CL 70:9

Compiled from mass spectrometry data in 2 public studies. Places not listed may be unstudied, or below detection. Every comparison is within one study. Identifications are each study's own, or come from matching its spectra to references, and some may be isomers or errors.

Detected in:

BT-549 cells (Homo sapiens): 1 study
inguinal adipose tissue (Mus musculus): 1 study
perigonadal adipose tissue (Mus musculus): 1 study

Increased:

eleostearic acid (25 µM, 8 h) vs vehicle, both with non-targeting siRNA — human BT-549 breast cancer cells — 2-fold (n=3)